## Danio rerio atp5fa1 ATP synthase subunit alpha

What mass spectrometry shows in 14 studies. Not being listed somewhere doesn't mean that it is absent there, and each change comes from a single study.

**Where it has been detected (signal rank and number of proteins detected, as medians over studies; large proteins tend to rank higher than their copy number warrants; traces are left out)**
  heart  no. 9 of 1200 (1 study)
  liver  no. 16 of 3000 (2 studies, 11 to 22)
  heart atrium  no. 10 of 830 (1 study)
  sperm  no. 27 of 4700 (1 study)
  gut  no. 9 of 480 (1 study)
  PAC2 cells  no. 37 of 6400 (1 study)
  embryo  no. 26 of 1500 (3 studies, 26 to 49)
  eye  no. 37 of 2700 (1 study)
  testis  no. 25 of 1100 (1 study)
  tectum and habenula  no. 28 of 720 (1 study)
  telencephalon  no. 48 of 700 (1 study)
  medulla oblongata  no. 46 of 580 (1 study)
  gastrointestinal tract  no. 210 of 1700 (1 study)

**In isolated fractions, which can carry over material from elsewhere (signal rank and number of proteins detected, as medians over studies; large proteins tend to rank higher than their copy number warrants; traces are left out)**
  retina photoreceptors, outer segments  no. 5 of 1000 (1 study)
  brain, myelin  no. 30 of 480 (1 study)